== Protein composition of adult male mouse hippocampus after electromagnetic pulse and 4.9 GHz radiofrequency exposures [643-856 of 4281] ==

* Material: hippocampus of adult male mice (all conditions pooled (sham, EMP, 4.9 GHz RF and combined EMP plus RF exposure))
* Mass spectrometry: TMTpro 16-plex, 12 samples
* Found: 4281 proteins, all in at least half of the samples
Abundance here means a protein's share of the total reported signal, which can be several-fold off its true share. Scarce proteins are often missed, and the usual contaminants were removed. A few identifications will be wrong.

{"Rank": 643, "Symbol": "Camk1d", "Description": "Calcium/calmodulin-dependent protein kinase type 1D", "Share (%)": 0.035}
{"Rank": 644, "Symbol": "Grm2", "Description": "Metabotropic glutamate receptor 2", "Share (%)": 0.035}
{"Rank": 645, "Symbol": "Cops4", "Description": "COP9 signalosome complex subunit 4", "Share (%)": 0.035}
{"Rank": 646, "Symbol": "Nefh", "Description": "Neurofilament heavy polypeptide", "Share (%)": 0.035}
{"Rank": 647, "Symbol": "Psmc3", "Description": "26S proteasome regulatory subunit 6A", "Share (%)": 0.035}
{"Rank": 648, "Symbol": "Vps29", "Description": "Vacuolar protein sorting-associated protein 29", "Share (%)": 0.035}
{"Rank": 649, "Symbol": "Grin2b", "Description": "Glutamate receptor ionotropic, NMDA 2B", "Share (%)": 0.035}
{"Rank": 650, "Symbol": "Nudt3", "Description": "Diphosphoinositol polyphosphate phosphohydrolase 1", "Share (%)": 0.035}
{"Rank": 651, "Symbol": "Npm1", "Description": "Nucleophosmin", "Share (%)": 0.035}
{"Rank": 652, "Symbol": "Cul3", "Description": "Cullin-3", "Share (%)": 0.035}
{"Rank": 653, "Symbol": "Alcam", "Description": "CD166 antigen", "Share (%)": 0.035}
{"Rank": 654, "Symbol": "Glg1", "Description": "Golgi apparatus protein 1", "Share (%)": 0.035}
{"Rank": 655, "Symbol": "Eif4g1", "Description": "Eukaryotic translation initiation factor 4 gamma 1", "Share (%)": 0.034}
{"Rank": 656, "Symbol": "Gripap1", "Description": "GRIP1-associated protein 1", "Share (%)": 0.034}
{"Rank": 657, "Symbol": "Hexb", "Description": "Beta-hexosaminidase subunit beta", "Share (%)": 0.034}
{"Rank": 658, "Symbol": "Nptn", "Description": "Neuroplastin", "Share (%)": 0.034}
{"Rank": 659, "Symbol": "Kiaa0513", "Description": "Uncharacterized protein KIAA0513", "Share (%)": 0.034}
{"Rank": 660, "Symbol": "Gnaz", "Description": "Guanine nucleotide-binding protein G(z) subunit alpha", "Share (%)": 0.034}
{"Rank": 661, "Symbol": "Vapb", "Description": "Vesicle-associated membrane protein-associated protein B", "Share (%)": 0.034}
{"Rank": 662, "Symbol": "Pcca", "Description": "Propionyl-CoA carboxylase alpha chain, mitochondrial", "Share (%)": 0.034}
{"Rank": 663, "Symbol": "Iqsec2", "Description": "IQ motif and SEC7 domain-containing protein 2", "Share (%)": 0.034}
{"Rank": 664, "Symbol": "Tcp1", "Description": "T-complex protein 1 subunit alpha", "Share (%)": 0.034}
{"Rank": 665, "Symbol": "Mthfd1", "Description": "C-1-tetrahydrofolate synthase, cytoplasmic", "Share (%)": 0.034}
{"Rank": 666, "Symbol": "Gsn", "Description": "Gelsolin", "Share (%)": 0.034}
{"Rank": 667, "Symbol": "Strap", "Description": "Serine-threonine kinase receptor-associated protein", "Share (%)": 0.034}
{"Rank": 668, "Symbol": "Rabggta", "Description": "Geranylgeranyl transferase type-2 subunit alpha", "Share (%)": 0.034}
{"Rank": 669, "Symbol": "Adh5", "Description": "Alcohol dehydrogenase class-3", "Share (%)": 0.034}
{"Rank": 670, "Symbol": "Upf1", "Description": "Regulator of nonsense transcripts 1", "Share (%)": 0.034}
{"Rank": 671, "Symbol": "Prps1", "Description": "Ribose-phosphate pyrophosphokinase 1", "Share (%)": 0.034}
{"Rank": 672, "Symbol": "Arpc5", "Description": "Actin-related protein 2/3 complex subunit 5", "Share (%)": 0.034}
{"Rank": 673, "Symbol": "Rab18", "Description": "Ras-related protein Rab-18", "Share (%)": 0.034}
{"Rank": 674, "Symbol": "Gnai2", "Description": "Guanine nucleotide-binding protein G(i) subunit alpha-2", "Share (%)": 0.034}
{"Rank": 675, "Symbol": "Gria3", "Description": "Glutamate receptor 3", "Share (%)": 0.034}
{"Rank": 676, "Symbol": "Hnrnpd", "Description": "Heterogeneous nuclear ribonucleoprotein D0", "Share (%)": 0.033}
{"Rank": 677, "Symbol": "Arl8a", "Description": "ADP-ribosylation factor-like protein 8A", "Share (%)": 0.033}
{"Rank": 678, "Symbol": "Akr1b1", "Description": "Aldo-keto reductase family 1 member B1", "Share (%)": 0.033}
{"Rank": 679, "Symbol": "Cadm3", "Description": "Cell adhesion molecule 3", "Share (%)": 0.033}
{"Rank": 680, "Symbol": "Kars1", "Description": "Lysine--tRNA ligase", "Share (%)": 0.033}
{"Rank": 681, "Symbol": "Slk", "Description": "STE20-like serine/threonine-protein kinase", "Share (%)": 0.033}
{"Rank": 682, "Symbol": "Grm5", "Description": "Metabotropic glutamate receptor 5", "Share (%)": 0.033}
{"Rank": 683, "Symbol": "Rap1b", "Description": "Ras-related protein Rap-1b", "Share (%)": 0.033}
{"Rank": 684, "Symbol": "Mtcl3", "Description": "Microtubule cross-linking factor 3", "Share (%)": 0.033}
{"Rank": 685, "Symbol": "Prdx3", "Description": "Thioredoxin-dependent peroxide reductase, mitochondrial", "Share (%)": 0.033}
{"Rank": 686, "Symbol": "Coro2b", "Description": "Coronin-2B", "Share (%)": 0.033}
{"Rank": 687, "Symbol": "Rps9", "Description": "Small ribosomal subunit protein uS4", "Share (%)": 0.033}
{"Rank": 688, "Symbol": "Prkcb", "Description": "Protein kinase C beta type", "Share (%)": 0.033}
{"Rank": 689, "Symbol": "Ube2o", "Description": "(E3-independent) E2 ubiquitin-conjugating enzyme UBE2O", "Share (%)": 0.033}
{"Rank": 690, "Symbol": "Actn2", "Description": "Alpha-actinin-2", "Share (%)": 0.033}
{"Rank": 691, "Symbol": "Map1lc3b", "Description": "Microtubule-associated protein 1 light chain 3 beta", "Share (%)": 0.033}
{"Rank": 692, "Symbol": "Cdk5", "Description": "Cyclin-dependent kinase 5", "Share (%)": 0.033}
{"Rank": 693, "Symbol": "Atp2b4", "Description": "Plasma membrane calcium-transporting ATPase 4", "Share (%)": 0.033}
{"Rank": 694, "Symbol": "Pde1a", "Description": "Dual specificity calcium/calmodulin-dependent 3',5'-cyclic nucleotide phosphodiesterase 1A", "Share (%)": 0.033}
{"Rank": 695, "Symbol": "Sccpdh", "Description": "Saccharopine dehydrogenase-like oxidoreductase", "Share (%)": 0.033}
{"Rank": 696, "Symbol": "Pdcd6ip", "Description": "Programmed cell death 6-interacting protein", "Share (%)": 0.033}
{"Rank": 697, "Symbol": "Pdxp", "Description": "Chronophin", "Share (%)": 0.032}
{"Rank": 698, "Symbol": "Fabp5", "Description": "Fatty acid-binding protein 5", "Share (%)": 0.032}
{"Rank": 699, "Symbol": "Dstn", "Description": "Destrin", "Share (%)": 0.032}
{"Rank": 700, "Symbol": "Kif5b", "Description": "Kinesin-1 heavy chain", "Share (%)": 0.032}
{"Rank": 701, "Symbol": "Vars1", "Description": "Valine--tRNA ligase", "Share (%)": 0.032}
{"Rank": 702, "Symbol": "Lap3", "Description": "Cytosol aminopeptidase", "Share (%)": 0.032}
{"Rank": 703, "Symbol": "Hnrnpul2", "Description": "Heterogeneous nuclear ribonucleoprotein U-like protein 2", "Share (%)": 0.032}
{"Rank": 704, "Symbol": "Lancl2", "Description": "LanC-like protein 2", "Share (%)": 0.032}
{"Rank": 705, "Symbol": "Lsamp", "Description": "Limbic system-associated membrane protein", "Share (%)": 0.032}
{"Rank": 706, "Symbol": "Rras2", "Description": "Ras-related protein R-Ras2", "Share (%)": 0.032}
{"Rank": 707, "Symbol": "Pcbp1", "Description": "Poly(rC)-binding protein 1", "Share (%)": 0.032}
{"Rank": 708, "Symbol": "Pdia6", "Description": "Protein disulfide-isomerase A6", "Share (%)": 0.032}
{"Rank": 709, "Symbol": "Tpm3", "Description": "Tropomyosin alpha-3 chain", "Share (%)": 0.032}
{"Rank": 710, "Symbol": "Gdap1", "Description": "Ganglioside-induced differentiation-associated protein 1", "Share (%)": 0.032}
{"Rank": 711, "Symbol": "Cul1", "Description": "Cullin-1", "Share (%)": 0.032}
{"Rank": 712, "Symbol": "Sec31a", "Description": "Protein transport protein Sec31A", "Share (%)": 0.032}
{"Rank": 713, "Symbol": "Agap3", "Description": "Arf-GAP with GTPase, ANK repeat and PH domain-containing protein 3", "Share (%)": 0.032}
{"Rank": 714, "Symbol": "Gars1", "Description": "Glycine--tRNA ligase", "Share (%)": 0.032}
{"Rank": 715, "Symbol": "Acaca", "Description": "Acetyl-CoA carboxylase 1", "Share (%)": 0.032}
{"Rank": 716, "Symbol": "Rhoa", "Description": "Transforming protein RhoA", "Share (%)": 0.032}
{"Rank": 717, "Symbol": "Gk", "Description": "Glycerol kinase", "Share (%)": 0.032}
{"Rank": 718, "Symbol": "Tpr", "Description": "Nucleoprotein TPR", "Share (%)": 0.032}
{"Rank": 719, "Symbol": "Cst3", "Description": "Cystatin-C", "Share (%)": 0.032}
{"Rank": 720, "Symbol": "Ptprd", "Description": "Receptor-type tyrosine-protein phosphatase delta", "Share (%)": 0.032}
{"Rank": 721, "Symbol": "Ndrg2", "Description": "Protein NDRG2", "Share (%)": 0.032}
{"Rank": 722, "Symbol": "Hip1r", "Description": "Huntingtin-interacting protein 1-related protein", "Share (%)": 0.032}
{"Rank": 723, "Symbol": "Fkbp2", "Description": "Peptidyl-prolyl cis-trans isomerase FKBP2", "Share (%)": 0.032}
{"Rank": 724, "Symbol": "Hdlbp", "Description": "Vigilin", "Share (%)": 0.032}
{"Rank": 725, "Symbol": "Wars1", "Description": "Tryptophan--tRNA ligase, cytoplasmic", "Share (%)": 0.032}
{"Rank": 726, "Symbol": "Timm9", "Description": "Mitochondrial import inner membrane translocase subunit Tim9", "Share (%)": 0.032}
{"Rank": 727, "Symbol": "Cyrib", "Description": "CYFIP-related Rac1 interactor B", "Share (%)": 0.032}
{"Rank": 728, "Symbol": "Vps35", "Description": "Vacuolar protein sorting-associated protein 35", "Share (%)": 0.032}
{"Rank": 729, "Symbol": "Gpd1l", "Description": "Glycerol-3-phosphate dehydrogenase 1-like protein", "Share (%)": 0.031}
{"Rank": 730, "Symbol": "Rpl31", "Description": "Large ribosomal subunit protein eL31", "Share (%)": 0.031}
{"Rank": 731, "Symbol": "Strn", "Description": "Striatin", "Share (%)": 0.031}
{"Rank": 732, "Symbol": "Atad3a", "Description": "ATPase family AAA domain-containing protein 3A", "Share (%)": 0.031}
{"Rank": 733, "Symbol": "Apoe", "Description": "Apolipoprotein E", "Share (%)": 0.031}
{"Rank": 734, "Symbol": "Nars1", "Description": "Asparagine--tRNA ligase, cytoplasmic", "Share (%)": 0.031}
{"Rank": 735, "Symbol": "Nipsnap2", "Description": "Protein NipSnap homolog 2", "Share (%)": 0.031}
{"Rank": 736, "Symbol": "Aimp1", "Description": "Aminoacyl tRNA synthase complex-interacting multifunctional protein 1", "Share (%)": 0.031}
{"Rank": 737, "Symbol": "Ktn1", "Description": "Kinectin", "Share (%)": 0.031}
{"Rank": 738, "Symbol": "Serbp1", "Description": "SERPINE1 mRNA-binding protein 1", "Share (%)": 0.031}
{"Rank": 739, "Symbol": "Pacsin2", "Description": "Protein kinase C and casein kinase substrate in neurons protein 2", "Share (%)": 0.031}
{"Rank": 740, "Symbol": "Iqsec1", "Description": "IQ motif and SEC7 domain-containing protein 1", "Share (%)": 0.031}
{"Rank": 741, "Symbol": "Ndufc2", "Description": "NADH dehydrogenase [ubiquinone] 1 subunit C2", "Share (%)": 0.031}
{"Rank": 742, "Symbol": "Flot2", "Description": "Flotillin-2", "Share (%)": 0.031}
{"Rank": 743, "Symbol": "Ppp2ca", "Description": "Serine/threonine-protein phosphatase 2A catalytic subunit alpha isoform", "Share (%)": 0.031}
{"Rank": 744, "Symbol": "Me1", "Description": "NADP-dependent malic enzyme", "Share (%)": 0.031}
{"Rank": 745, "Symbol": "St13", "Description": "Hsc70-interacting protein", "Share (%)": 0.031}
{"Rank": 746, "Symbol": "Chordc1", "Description": "Cysteine and histidine-rich domain-containing protein 1", "Share (%)": 0.031}
{"Rank": 747, "Symbol": "Me3", "Description": "NADP-dependent malic enzyme, mitochondrial", "Share (%)": 0.031}
{"Rank": 748, "Symbol": "Aldh1b1", "Description": "Aldehyde dehydrogenase X, mitochondrial", "Share (%)": 0.031}
{"Rank": 749, "Symbol": "Pakap", "Description": "PALM2-AKAP2 fusion protein", "Share (%)": 0.031}
{"Rank": 750, "Symbol": "Anp32a", "Description": "Acidic leucine-rich nuclear phosphoprotein 32 family member A", "Share (%)": 0.03}
{"Rank": 751, "Symbol": "Stk24", "Description": "Serine/threonine-protein kinase 24", "Share (%)": 0.03}
{"Rank": 752, "Symbol": "Eif3a", "Description": "Eukaryotic translation initiation factor 3 subunit A", "Share (%)": 0.03}
{"Rank": 753, "Symbol": "Slc7a14", "Description": "Solute carrier family 7 member 14", "Share (%)": 0.03}
{"Rank": 754, "Symbol": "Asrgl1", "Description": "Isoaspartyl peptidase/L-asparaginase", "Share (%)": 0.03}
{"Rank": 755, "Symbol": "Dpp3", "Description": "Dipeptidyl peptidase 3", "Share (%)": 0.03}
{"Rank": 756, "Symbol": "Ndufs3", "Description": "NADH dehydrogenase [ubiquinone] iron-sulfur protein 3, mitochondrial", "Share (%)": 0.03}
{"Rank": 757, "Symbol": "Twf2", "Description": "Twinfilin-2", "Share (%)": 0.03}
{"Rank": 758, "Symbol": "Gnb2", "Description": "Guanine nucleotide-binding protein G(I)/G(S)/G(T) subunit beta-2", "Share (%)": 0.03}
{"Rank": 759, "Symbol": "Cdc42bpb", "Description": "Serine/threonine-protein kinase MRCK beta", "Share (%)": 0.03}
{"Rank": 760, "Symbol": "Mapre3", "Description": "Microtubule-associated protein RP/EB family member 3", "Share (%)": 0.03}
{"Rank": 761, "Symbol": "Ak4", "Description": "Adenylate kinase 4, mitochondrial", "Share (%)": 0.03}
{"Rank": 762, "Symbol": "Git1", "Description": "ARF GTPase-activating protein GIT1", "Share (%)": 0.03}
{"Rank": 763, "Symbol": "Cd9", "Description": "CD9 antigen", "Share (%)": 0.03}
{"Rank": 764, "Symbol": "Grin1", "Description": "Glutamate receptor ionotropic, NMDA 1", "Share (%)": 0.03}
{"Rank": 765, "Symbol": "Homer1", "Description": "Homer protein homolog 1", "Share (%)": 0.03}
{"Rank": 766, "Symbol": "Etfb", "Description": "Electron transfer flavoprotein subunit beta", "Share (%)": 0.03}
{"Rank": 767, "Symbol": "Vcan", "Description": "Versican core protein", "Share (%)": 0.03}
{"Rank": 768, "Symbol": "Kcnab2", "Description": "Voltage-gated potassium channel subunit beta-2", "Share (%)": 0.03}
{"Rank": 769, "Symbol": "Tmem30a", "Description": "Cell cycle control protein 50A", "Share (%)": 0.029}
{"Rank": 770, "Symbol": "Omg", "Description": "Oligodendrocyte-myelin glycoprotein", "Share (%)": 0.029}
{"Rank": 771, "Symbol": "Hapln1", "Description": "Hyaluronan and proteoglycan link protein 1", "Share (%)": 0.029}
{"Rank": 772, "Symbol": "Hras", "Description": "GTPase HRas", "Share (%)": 0.029}
{"Rank": 773, "Symbol": "Mink1", "Description": "Misshapen-like kinase 1", "Share (%)": 0.029}
{"Rank": 774, "Symbol": "Mfn2", "Description": "Mitofusin-2", "Share (%)": 0.029}
{"Rank": 775, "Symbol": "Nf1", "Description": "Neurofibromin", "Share (%)": 0.029}
{"Rank": 776, "Symbol": "Grin2a", "Description": "Glutamate receptor ionotropic, NMDA 2A", "Share (%)": 0.029}
{"Rank": 777, "Symbol": "Cltb", "Description": "Clathrin light chain B", "Share (%)": 0.029}
{"Rank": 778, "Symbol": "Mthfd1l", "Description": "Monofunctional C1-tetrahydrofolate synthase, mitochondrial", "Share (%)": 0.029}
{"Rank": 779, "Symbol": "Plppr4", "Description": "Phospholipid phosphatase-related protein type 4", "Share (%)": 0.029}
{"Rank": 780, "Symbol": "Inpp4a", "Description": "Inositol polyphosphate-4-phosphatase type I A", "Share (%)": 0.029}
{"Rank": 781, "Symbol": "Sugt1", "Description": "Protein SGT1 homolog", "Share (%)": 0.029}
{"Rank": 782, "Symbol": "Taldo1", "Description": "Transaldolase", "Share (%)": 0.029}
{"Rank": 783, "Symbol": "Sub1", "Description": "Activated RNA polymerase II transcriptional coactivator p15", "Share (%)": 0.029}
{"Rank": 784, "Symbol": "Ubr4", "Description": "E3 ubiquitin-protein ligase UBR4", "Share (%)": 0.029}
{"Rank": 785, "Symbol": "Hars1", "Description": "Histidine--tRNA ligase, cytoplasmic", "Share (%)": 0.029}
{"Rank": 786, "Symbol": "Tnks1bp1", "Description": "182 kDa tankyrase-1-binding protein", "Share (%)": 0.029}
{"Rank": 787, "Symbol": "Gnas", "Description": "Guanine nucleotide-binding protein G(s) subunit alpha isoforms XLas", "Share (%)": 0.029}
{"Rank": 788, "Symbol": "Add3", "Description": "Gamma-adducin", "Share (%)": 0.029}
{"Rank": 789, "Symbol": "Dars1", "Description": "Aspartate--tRNA ligase, cytoplasmic", "Share (%)": 0.029}
{"Rank": 790, "Symbol": "Pitpnm2", "Description": "Membrane-associated phosphatidylinositol transfer protein 2", "Share (%)": 0.029}
{"Rank": 791, "Symbol": "Arhgef2", "Description": "Rho guanine nucleotide exchange factor 2", "Share (%)": 0.029}
{"Rank": 792, "Symbol": "Gnaq", "Description": "Guanine nucleotide-binding protein G(q) subunit alpha", "Share (%)": 0.029}
{"Rank": 793, "Symbol": "Ppp1cc", "Description": "Serine/threonine-protein phosphatase PP1-gamma catalytic subunit", "Share (%)": 0.029}
{"Rank": 794, "Symbol": "Ppa2", "Description": "Inorganic pyrophosphatase 2, mitochondrial", "Share (%)": 0.029}
{"Rank": 795, "Symbol": "Cab39", "Description": "Calcium-binding protein 39", "Share (%)": 0.029}
{"Rank": 796, "Symbol": "Psat1", "Description": "Phosphoserine aminotransferase", "Share (%)": 0.029}
{"Rank": 797, "Symbol": "Sorbs2", "Description": "Sorbin and SH3 domain-containing protein 2", "Share (%)": 0.029}
{"Rank": 798, "Symbol": "Dgkg", "Description": "Diacylglycerol kinase gamma", "Share (%)": 0.029}
{"Rank": 799, "Symbol": "Actr2", "Description": "Actin-related protein 2", "Share (%)": 0.029}
{"Rank": 800, "Symbol": "Hgs", "Description": "Hepatocyte growth factor-regulated tyrosine kinase substrate", "Share (%)": 0.028}
{"Rank": 801, "Symbol": "Slc25a22", "Description": "Mitochondrial glutamate carrier 1", "Share (%)": 0.028}
{"Rank": 802, "Symbol": "Ndufa2", "Description": "NADH dehydrogenase [ubiquinone] 1 alpha subcomplex subunit 2", "Share (%)": 0.028}
{"Rank": 803, "Symbol": "Ppm1e", "Description": "Protein phosphatase 1E", "Share (%)": 0.028}
{"Rank": 804, "Symbol": "Nebl", "Description": "LIM zinc-binding domain-containing Nebulette", "Share (%)": 0.028}
{"Rank": 805, "Symbol": "Tspan2", "Description": "Tetraspanin-2", "Share (%)": 0.028}
{"Rank": 806, "Symbol": "Copb2", "Description": "Coatomer subunit beta'", "Share (%)": 0.028}
{"Rank": 807, "Symbol": "Rdx", "Description": "Radixin", "Share (%)": 0.028}
{"Rank": 808, "Symbol": "Cyfip1", "Description": "Cytoplasmic FMR1-interacting protein 1", "Share (%)": 0.028}
{"Rank": 809, "Symbol": "Eif3b", "Description": "Eukaryotic translation initiation factor 3 subunit B", "Share (%)": 0.028}
{"Rank": 810, "Symbol": "Khsrp", "Description": "Far upstream element-binding protein 2", "Share (%)": 0.028}
{"Rank": 811, "Symbol": "Sh3gl1", "Description": "Endophilin-A2", "Share (%)": 0.028}
{"Rank": 812, "Symbol": "Rps19", "Description": "Small ribosomal subunit protein eS19", "Share (%)": 0.028}
{"Rank": 813, "Symbol": "Ptpa", "Description": "Serine/threonine-protein phosphatase 2A activator", "Share (%)": 0.028}
{"Rank": 814, "Symbol": "Iars2", "Description": "Isoleucine--tRNA ligase, mitochondrial", "Share (%)": 0.028}
{"Rank": 815, "Symbol": "Psmd12", "Description": "26S proteasome non-ATPase regulatory subunit 12", "Share (%)": 0.028}
{"Rank": 816, "Symbol": "Timm44", "Description": "Mitochondrial import inner membrane translocase subunit TIM44", "Share (%)": 0.028}
{"Rank": 817, "Symbol": "Hnrnpa3", "Description": "Heterogeneous nuclear ribonucleoprotein A3", "Share (%)": 0.028}
{"Rank": 818, "Symbol": "Ndufs8", "Description": "NADH dehydrogenase [ubiquinone] iron-sulfur protein 8, mitochondrial", "Share (%)": 0.028}
{"Rank": 819, "Symbol": "Wasf1", "Description": "Actin-binding protein WASF1", "Share (%)": 0.028}
{"Rank": 820, "Symbol": "H1-0", "Description": "Histone H1.0", "Share (%)": 0.028}
{"Rank": 821, "Symbol": "Cops2", "Description": "COP9 signalosome complex subunit 2", "Share (%)": 0.027}
{"Rank": 822, "Symbol": "Myo6", "Description": "Unconventional myosin-VI", "Share (%)": 0.027}
{"Rank": 823, "Symbol": "Vps51", "Description": "Vacuolar protein sorting-associated protein 51 homolog", "Share (%)": 0.027}
{"Rank": 824, "Symbol": "Ssb", "Description": "Lupus La protein homolog", "Share (%)": 0.027}
{"Rank": 825, "Symbol": "Crk", "Description": "Adapter molecule crk", "Share (%)": 0.027}
{"Rank": 826, "Symbol": "Prepl", "Description": "Prolyl endopeptidase-like", "Share (%)": 0.027}
{"Rank": 827, "Symbol": "Prkacb", "Description": "cAMP-dependent protein kinase catalytic subunit beta", "Share (%)": 0.027}
{"Rank": 828, "Symbol": "Unc13a", "Description": "Protein unc-13 homolog A", "Share (%)": 0.027}
{"Rank": 829, "Symbol": "Vps13c", "Description": "Intermembrane lipid transfer protein VPS13C", "Share (%)": 0.027}
{"Rank": 830, "Symbol": "Cars1", "Description": "Cysteine--tRNA ligase, cytoplasmic", "Share (%)": 0.027}
{"Rank": 831, "Symbol": "Cdc37", "Description": "Hsp90 co-chaperone Cdc37", "Share (%)": 0.027}
{"Rank": 832, "Symbol": "Cnksr2", "Description": "Connector enhancer of kinase suppressor of ras 2", "Share (%)": 0.027}
{"Rank": 833, "Symbol": "Rps3a", "Description": "Small ribosomal subunit protein eS1", "Share (%)": 0.027}
{"Rank": 834, "Symbol": "Pgp", "Description": "Glycerol-3-phosphate phosphatase", "Share (%)": 0.027}
{"Rank": 835, "Symbol": "Calu", "Description": "Calumenin", "Share (%)": 0.027}
{"Rank": 836, "Symbol": "Cadm1", "Description": "Cell adhesion molecule 1", "Share (%)": 0.027}
{"Rank": 837, "Symbol": "Pip4k2b", "Description": "Phosphatidylinositol 5-phosphate 4-kinase type-2 beta", "Share (%)": 0.027}
{"Rank": 838, "Symbol": "Ttc7b", "Description": "Tetratricopeptide repeat protein 7B", "Share (%)": 0.027}
{"Rank": 839, "Symbol": "Cask", "Description": "Peripheral plasma membrane protein CASK", "Share (%)": 0.027}
{"Rank": 840, "Symbol": "Nedd4l", "Description": "E3 ubiquitin-protein ligase NEDD4-like", "Share (%)": 0.027}
{"Rank": 841, "Symbol": "Ampd2", "Description": "AMP deaminase 2", "Share (%)": 0.027}
{"Rank": 842, "Symbol": "Nap1l4", "Description": "Nucleosome assembly protein 1-like 4", "Share (%)": 0.027}
{"Rank": 843, "Symbol": "Shank1", "Description": "SH3 and multiple ankyrin repeat domains protein 1", "Share (%)": 0.027}
{"Rank": 844, "Symbol": "Nudc", "Description": "Nuclear migration protein nudC", "Share (%)": 0.027}
{"Rank": 845, "Symbol": "Capn2", "Description": "Calpain-2 catalytic subunit", "Share (%)": 0.027}
{"Rank": 846, "Symbol": "Pip5k1c", "Description": "Phosphatidylinositol 4-phosphate 5-kinase type-1 gamma", "Share (%)": 0.027}
{"Rank": 847, "Symbol": "Ap1g1", "Description": "AP-1 complex subunit gamma-1", "Share (%)": 0.027}
{"Rank": 848, "Symbol": "Rhob", "Description": "Rho-related GTP-binding protein RhoB", "Share (%)": 0.027}
{"Rank": 849, "Symbol": "Synpr", "Description": "Synaptoporin", "Share (%)": 0.027}
{"Rank": 850, "Symbol": "Fbxo2", "Description": "F-box only protein 2", "Share (%)": 0.027}
{"Rank": 851, "Symbol": "Hmox2", "Description": "Heme oxygenase 2", "Share (%)": 0.027}
{"Rank": 852, "Symbol": "Snrnp200", "Description": "U5 small nuclear ribonucleoprotein 200 kDa helicase", "Share (%)": 0.027}
{"Rank": 853, "Symbol": "Diras2", "Description": "GTP-binding protein Di-Ras2", "Share (%)": 0.027}
{"Rank": 854, "Symbol": "Ppm1a", "Description": "Protein phosphatase 1A", "Share (%)": 0.027}
{"Rank": 855, "Symbol": "Cbr1", "Description": "Carbonyl reductase [NADPH] 1", "Share (%)": 0.027}
{"Rank": 856, "Symbol": "Dnajc5", "Description": "DnaJ homolog subfamily C member 5", "Share (%)": 0.027}